Neurons compared with SOX2-positive progenitors in human telencephalic organoids at day 60 (1 to 210 of 1895)

This comparison uses human H9 stem cells engineered with an EGFP reporter knocked into endogenous SOX2 and a synapsin-1 promoter driving dTomato. They were grown into dorsal forebrain organoids and dissociated at day 60. Neurons (dTomato-positive) were then compared with progenitors (EGFP-positive), each isolated by FACS.

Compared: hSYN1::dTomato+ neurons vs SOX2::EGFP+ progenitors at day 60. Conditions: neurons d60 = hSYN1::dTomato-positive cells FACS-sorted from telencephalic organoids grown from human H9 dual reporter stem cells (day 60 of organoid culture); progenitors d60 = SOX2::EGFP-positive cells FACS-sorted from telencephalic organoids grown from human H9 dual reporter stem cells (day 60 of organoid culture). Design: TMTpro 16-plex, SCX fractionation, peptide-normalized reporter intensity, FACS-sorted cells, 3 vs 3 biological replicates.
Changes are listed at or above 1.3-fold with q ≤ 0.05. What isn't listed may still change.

Of 5764 proteins tested, 984 were higher and 911 lower in “neurons d60” than in “progenitors d60”.

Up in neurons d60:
  CPNE6 Copine-6 [11x, 3/3 agree]
  VSTM2L V-set and transmembrane domain-containing protein 2-like protein [10x, 3/3 agree]
  SULT4A1 Sulfotransferase 4A1 [9.8x, 3/3 agree]
  AKAP14 A-kinase anchor protein 14 [8.2x, 3/3 agree]
  DACT1 Dapper homolog 1 [7.7x, 3/3 agree]
  VSNL1 Visinin-like protein 1 [7.2x, 3/3 agree]
  SYN3 Synapsin-3 [6.6x, 3/3 agree]
  CAMKV CaM kinase-like vesicle-associated protein [4.8x, 3/3 agree]
  FABP3 Fatty acid-binding protein, heart [4.8x, 3/3 agree]
  GRIA1 Glutamate receptor 1 [4.7x, 3/3 agree]
  SNCA Alpha-synuclein [4.6x, 3/3 agree]
  PDE1A Dual specificity calcium/calmodulin-dependent 3',5'-cyclic nucleotide phosphodiesterase 1A [4.5x, 3/3 agree]
  RCAN1 Calcipressin-1 [4.5x, 3/3 agree]
  XPR1 Solute carrier family 53 member 1 [4.5x, 3/3 agree]
  ARG2 Arginase-2, mitochondrial [4.3x, 3/3 agree]
  CARMIL3 Capping protein, Arp2/3 and myosin-I linker protein 3 [4.3x, 3/3 agree]
  ABHD6 Monoacylglycerol lipase ABHD6 [4.1x, 3/3 agree]
  MAPT Microtubule-associated protein tau [4x, 3/3 agree]
  TBR1 T-box brain protein 1 [4x, 3/3 agree]
  SFXN3 Sideroflexin-3 [3.7x, 3/3 agree]
  SH3GL2 Endophilin-A1 [3.7x, 3/3 agree]
  PHYHIP Phytanoyl-CoA hydroxylase-interacting protein [3.7x, 3/3 agree]
  SHTN1 Shootin-1 [3.6x, 3/3 agree]
  GAP43 Neuromodulin [3.6x, 3/3 agree]
  ARFGEF3 Brefeldin A-inhibited guanine nucleotide-exchange protein 3 [3.5x, 3/3 agree]
  ARPP21 cAMP-regulated phosphoprotein 21 [3.5x, 3/3 agree]
  CAMK2B Calcium/calmodulin-dependent protein kinase type II subunit beta [3.5x, 3/3 agree]
  CYRIA CYFIP-related Rac1 interactor A [3.4x, 3/3 agree]
  CKMT1A Creatine kinase U-type, mitochondrial [3.4x, 3/3 agree]
  NBEA Neurobeachin [3.4x, 3/3 agree]
  DMTN Dematin [3.3x, 3/3 agree]
  0000001 dTomato [3.3x, 3/3 agree]
  TP53I11 Tumor protein p53-inducible protein 11 [3.2x, 3/3 agree]
  PRDM8 PR domain zinc finger protein 8 [3.2x, 3/3 agree]
  CAMK2A Calcium/calmodulin-dependent protein kinase type II subunit alpha [3.2x, 3/3 agree]
  SNAP91 Clathrin coat assembly protein AP180 [3.2x, 3/3 agree]
  BCL11B B-cell lymphoma/leukemia 11B [3.1x, 3/3 agree]
  CELF3 CUGBP Elav-like family member 3 [3.1x, 3/3 agree]
  SYN1 Synapsin-1 [3.1x, 3/3 agree]
  SERPINI1 Neuroserpin [3x, 3/3 agree]
  PGM2L1 Glucose 1,6-bisphosphate synthase [3x, 3/3 agree]
  REEP1 Receptor expression-enhancing protein 1 [3x, 3/3 agree]
  RAB3A Ras-related protein Rab-3A [3x, 3/3 agree]
  CPLX2 Complexin-2 [3x, 3/3 agree]
  ACSL4 Long-chain-fatty-acid--CoA ligase 4 [3x, 3/3 agree]
  CELF4 CUGBP Elav-like family member 4 [2.9x, 3/3 agree]
  OCIAD2 OCIA domain-containing protein 2 [2.9x, 3/3 agree]
  BCL11A BCL11 transcription factor A [2.9x, 3/3 agree]
  IGFBP5 Insulin-like growth factor-binding protein 5 [2.9x, 3/3 agree]
  SEZ6 Seizure protein 6 homolog [2.9x, 3/3 agree]
  STMN2 Stathmin-2 [2.9x, 3/3 agree]
  ATP6V1G2 V-type proton ATPase subunit G 2 [2.9x, 3/3 agree]
  PCP4 Calmodulin regulator protein PCP4 [2.8x, 3/3 agree]
  KIAA0513 Uncharacterized protein KIAA0513 [2.8x, 3/3 agree]
  NSG2 Neuronal vesicle trafficking-associated protein 2 [2.8x, 3/3 agree]
  TMEM35A Novel acetylcholine receptor chaperone [2.8x, 3/3 agree]
  PRKCE Protein kinase C epsilon type [2.8x, 3/3 agree]
  ABRACL Costars family protein ABRACL [2.8x, 3/3 agree]
  GRIA2 Glutamate receptor 2 [2.7x, 3/3 agree]
  MYO5B Unconventional myosin-Vb [2.7x, 3/3 agree]
  ELAPOR1 Endosome/lysosome-associated apoptosis and autophagy regulator 1 [2.7x, 3/3 agree]
  GDAP1L1 Ganglioside-induced differentiation-associated protein 1-like 1 [2.7x, 3/3 agree]
  DNM1 Dynamin-1 [2.7x, 3/3 agree]
  KAZN Kazrin [2.7x, 3/3 agree]
  ARRB1 Beta-arrestin-1 [2.6x, 3/3 agree]
  NAPB Beta-soluble NSF attachment protein [2.6x, 3/3 agree]
  SEZ6L2 Seizure 6-like protein 2 [2.6x, 3/3 agree]
  SYP Synaptophysin [2.6x, 3/3 agree]
  EPB41L1 Band 4.1-like protein 1 [2.6x, 3/3 agree]
  KLHL29 Kelch-like protein 29 [2.6x, 3/3 agree]
  LMTK3 Serine/threonine-protein kinase LMTK3 [2.6x, 3/3 agree]
  MAPRE3 Microtubule-associated protein RP/EB family member 3 [2.6x, 3/3 agree]
  RTN1 Reticulon-1 [2.6x, 3/3 agree]
  SOX5 Transcription factor SOX-5 [2.6x, 3/3 agree]
  CAMK4 Calcium/calmodulin-dependent protein kinase type IV [2.6x, 3/3 agree]
  HOMER1 Homer protein homolog 1 [2.6x, 3/3 agree]
  NECAP1 Adaptin ear-binding coat-associated protein 1 [2.6x, 3/3 agree]
  TMOD2 Tropomodulin-2 [2.6x, 3/3 agree]
  CPEB4 Cytoplasmic polyadenylation element-binding protein 4 [2.6x, 3/3 agree]
  MAP2 Microtubule-associated protein 2 [2.5x, 3/3 agree]
  GRIA3 Glutamate receptor 3 [2.5x, 3/3 agree]
  CACNB1 Voltage-dependent L-type calcium channel subunit beta-1 [2.5x, 3/3 agree]
  DYNC1I1 Cytoplasmic dynein 1 intermediate chain 1 [2.5x, 3/3 agree]
  ZBTB18 Zinc finger and BTB domain-containing protein 18 [2.5x, 3/3 agree]
  SYT1 Synaptotagmin-1 [2.5x, 3/3 agree]
  ADARB1 Double-stranded RNA-specific editase 1 [2.5x, 3/3 agree]
  B4GALNT1 Beta-1,4 N-acetylgalactosaminyltransferase 1 [2.4x, 3/3 agree]
  NDRG1 Protein NDRG1 [2.4x, 3/3 agree]
  SEPTIN5 Septin-5 [2.4x, 3/3 agree]
  PCSK1N ProSAAS [2.4x, 3/3 agree]
  GLRX Glutaredoxin-1 [2.4x, 3/3 agree]
  ELAVL3 ELAV-like protein 3 [2.4x, 3/3 agree]
  C2CD2L Phospholipid transfer protein C2CD2L [2.4x, 3/3 agree]
  CTNNA2 Catenin alpha-2 [2.4x, 3/3 agree]
  CYCS Cytochrome c [2.4x, 3/3 agree]
  THRA Thyroid hormone receptor alpha [2.4x, 3/3 agree]
  HSDL1 Inactive hydroxysteroid dehydrogenase-like protein 1 [2.4x, 3/3 agree]
  AP3B2 AP-3 complex subunit beta-2 [2.4x, 3/3 agree]
  ZFPM2 Zinc finger protein ZFPM2 [2.4x, 3/3 agree]
  PKIA cAMP-dependent protein kinase inhibitor alpha [2.4x, 3/3 agree]
  BTD Biotinidase [2.4x, 3/3 agree]
  ACTL6B Actin-like protein 6B [2.4x, 3/3 agree]
  GLS Glutaminase kidney isoform, mitochondrial [2.3x, 3/3 agree]
  MANEAL Glycoprotein endo-alpha-1,2-mannosidase-like protein [2.3x, 3/3 agree]
  PITPNC1 Cytoplasmic phosphatidylinositol transfer protein 1 [2.3x, 3/3 agree]

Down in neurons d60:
  CREB5 Cyclic AMP-responsive element-binding protein 5 [5.6x, 3/3 agree]
  DACH1 Dachshund homolog 1 [5x, 3/3 agree]
  UBE2C Ubiquitin-conjugating enzyme E2 C [4.5x, 3/3 agree]
  PCLAF PCNA-associated factor [4.4x, 3/3 agree]
  SALL1 Sal-like protein 1 [4.3x, 3/3 agree]
  TOP2A DNA topoisomerase 2-alpha [4.2x, 3/3 agree]
  EOMES Eomesodermin homolog [4.2x, 3/3 agree]
  MCM4 DNA replication licensing factor MCM4 [4.1x, 3/3 agree]
  PCNA Proliferating cell nuclear antigen [4x, 3/3 agree]
  HSPB1 Heat shock protein beta-1 [4x, 3/3 agree]
  SPC25 Kinetochore protein Spc25 [4x, 3/3 agree]
  MCM3 DNA replication licensing factor MCM3 [4x, 3/3 agree]
  CENPT Centromere protein T [3.9x, 3/3 agree]
  STK26 Serine/threonine-protein kinase 26 [3.9x, 3/3 agree]
  MCM6 DNA replication licensing factor MCM6 [3.9x, 3/3 agree]
  MCM7 DNA replication licensing factor MCM7 [3.9x, 3/3 agree]
  NOS1AP Carboxyl-terminal PDZ ligand of neuronal nitric oxide synthase protein [3.9x, 3/3 agree]
  NES Nestin [3.8x, 3/3 agree]
  NUSAP1 Nucleolar and spindle-associated protein 1 [3.8x, 3/3 agree]
  TFAP2C Transcription factor AP-2 gamma [3.7x, 3/3 agree]
  GINS3 DNA replication complex GINS protein PSF3 [3.7x, 3/3 agree]
  MCM5 DNA replication licensing factor MCM5 [3.6x, 3/3 agree]
  AIF1L Allograft inflammatory factor 1-like [3.6x, 3/3 agree]
  SP1 Transcription factor Sp1 [3.6x, 3/3 agree]
  SOX3 Transcription factor SOX-3 [3.6x, 3/3 agree]
  MCM2 DNA replication licensing factor MCM2 [3.6x, 3/3 agree]
  SOX9 Transcription factor SOX-9 [3.5x, 3/3 agree]
  ADAM9 Disintegrin and metalloproteinase domain-containing protein 9 [3.5x, 3/3 agree]
  LHX2 LIM/homeobox protein Lhx2 [3.5x, 3/3 agree]
  UHRF1 E3 ubiquitin-protein ligase UHRF1 [3.5x, 3/3 agree]
  GNG5 Guanine nucleotide-binding protein G(I)/G(S)/G(O) subunit gamma-5 [3.5x, 3/3 agree]
  SLC1A3 Excitatory amino acid transporter 1 [3.5x, 3/3 agree]
  CTNNA1 Catenin alpha-1 [3.5x, 3/3 agree]
  INCENP Inner centromere protein [3.5x, 3/3 agree]
  NDC80 Kinetochore protein NDC80 homolog [3.4x, 3/3 agree]
  PBK Lymphokine-activated killer T-cell-originated protein kinase [3.3x, 3/3 agree]
  MKI67 Proliferation marker protein Ki-67 [3.3x, 3/3 agree]
  KIF22 Kinesin-like protein KIF22 [3.3x, 3/3 agree]
  EMX2 Homeobox protein EMX2 [3.3x, 3/3 agree]
  HDAC1 Histone deacetylase 1 [3.3x, 3/3 agree]
  CHAF1A Chromatin assembly factor 1 subunit A [3.2x, 3/3 agree]
  MTARC2 Mitochondrial amidoxime reducing component 2 [3.2x, 3/3 agree]
  CHAF1B Chromatin assembly factor 1 subunit B [3.2x, 3/3 agree]
  NECAP2 Adaptin ear-binding coat-associated protein 2 [3.1x, 3/3 agree]
  DHFR Dihydrofolate reductase [3.1x, 3/3 agree]
  HELLS Lymphoid-specific helicase [3.1x, 3/3 agree]
  CHEK1 Serine/threonine-protein kinase Chk1 [3.1x, 3/3 agree]
  KIF23 Kinesin-like protein KIF23 [3.1x, 3/3 agree]
  ACBD7 Acyl-CoA-binding domain-containing protein 7 [3.1x, 3/3 agree]
  SMC4 Structural maintenance of chromosomes protein 4 [3.1x, 3/3 agree]
  KIF20A Kinesin-like protein KIF20A [3.1x, 3/3 agree]
  MBNL1 Muscleblind-like protein 1 [3.1x, 3/3 agree]
  PDLIM3 PDZ and LIM domain protein 3 [3.1x, 3/3 agree]
  RIOX2 Ribosomal oxygenase 2 [3.1x, 3/3 agree]
  TACC3 Transforming acidic coiled-coil-containing protein 3 [3.1x, 3/3 agree]
  CCNA2 Cyclin-A2 [3.1x, 3/3 agree]
  POLA1 DNA polymerase alpha catalytic subunit [3.1x, 3/3 agree]
  POLA2 DNA polymerase alpha subunit B [3x, 3/3 agree]
  SMC2 Structural maintenance of chromosomes protein 2 [3x, 3/3 agree]
  S100A13 Protein S100-A13 [3x, 3/3 agree]
  PRDM16 Histone-lysine N-methyltransferase PRDM16 [3x, 3/3 agree]
  POLD3 DNA polymerase delta subunit 3 [3x, 3/3 agree]
  CENPM Centromere protein M [3x, 3/3 agree]
  EFHD1 EF-hand domain-containing protein D1 [3x, 3/3 agree]
  PRIM2 DNA primase large subunit [3x, 3/3 agree]
  TBC1D1 TBC1 domain family member 1 [3x, 3/3 agree]
  BLM RecQ-like DNA helicase BLM [3x, 3/3 agree]
  TAGLN2 Transgelin-2 [3x, 3/3 agree]
  ZEB1 Zinc finger E-box-binding homeobox 1 [3x, 3/3 agree]
  P4HA1 Prolyl 4-hydroxylase subunit alpha-1 [3x, 3/3 agree]
  CASP7 Caspase-7 [3x, 3/3 agree]
  SPART Spartin [2.9x, 3/3 agree]
  CDCA7L Cell division cycle-associated 7-like protein [2.9x, 3/3 agree]
  NEDD1 Protein NEDD1 [2.9x, 3/3 agree]
  PAX6 Paired box protein Pax-6 [2.9x, 3/3 agree]
  STXBP6 Syntaxin-binding protein 6 [2.9x, 3/3 agree]
  TONSL Tonsoku-like protein [2.9x, 3/3 agree]
  CBX2 Chromobox protein homolog 2 [2.9x, 3/3 agree]
  WDHD1 WD repeat and HMG-box DNA-binding protein 1 [2.8x, 3/3 agree]
  CDCA5 Sororin [2.8x, 3/3 agree]
  DMRTA2 Doublesex- and mab-3-related transcription factor A2 [2.8x, 3/3 agree]
  KIF4A Chromosome-associated kinesin KIF4A [2.8x, 3/3 agree]
  DLGAP5 Disks large-associated protein 5 [2.8x, 3/3 agree]
  KIAA1217 Sickle tail protein homolog [2.8x, 3/3 agree]
  IQGAP2 Ras GTPase-activating-like protein IQGAP2 [2.8x, 3/3 agree]
  TPX2 Targeting protein for Xklp2 [2.8x, 3/3 agree]
  SNX5 Sorting nexin-5 [2.8x, 3/3 agree]
  DIAPH2 Protein diaphanous homolog 2 [2.7x, 3/3 agree]
  NUF2 Kinetochore protein Nuf2 [2.7x, 3/3 agree]
  CRB2 Protein crumbs homolog 2 [2.7x, 3/3 agree]
  SOAT1 Sterol O-acyltransferase 1 [2.7x, 3/3 agree]
  CALD1 Caldesmon [2.7x, 3/3 agree]
  FLNA Filamin-A [2.7x, 3/3 agree]
  SALL2 Sal-like protein 2 [2.7x, 3/3 agree]
  MAD2L1 Mitotic spindle assembly checkpoint protein MAD2A [2.7x, 3/3 agree]
  KIF2C Kinesin-like protein KIF2C [2.7x, 3/3 agree]
  POLD1 DNA polymerase delta catalytic subunit [2.7x, 3/3 agree]
  CDK1 Cyclin-dependent kinase 1 [2.7x, 3/3 agree]
  PALS1 Protein PALS1 [2.7x, 3/3 agree]
  NCAPH2 Condensin-2 complex subunit H2 [2.7x, 3/3 agree]
  GINS4 DNA replication complex GINS protein SLD5 [2.6x, 3/3 agree]
  TJP1 Tight junction protein 1 [2.6x, 3/3 agree]
  ITGA2 Integrin alpha-2 [2.6x, 3/3 agree]
  NCAPG Condensin complex subunit 3 [2.6x, 3/3 agree]
  RACGAP1 Rac GTPase-activating protein 1 [2.6x, 3/3 agree]

Neuronal proteins such as CPNE6, GAP43, GRIA1, SNCA and TBR1 are higher in neurons. Proteins higher in progenitors include replication licensing factors (MCM2 to MCM7), the progenitor transcription factors SOX3, SOX9, LHX2 and SALL1, and EOMES, which marks intermediate progenitors.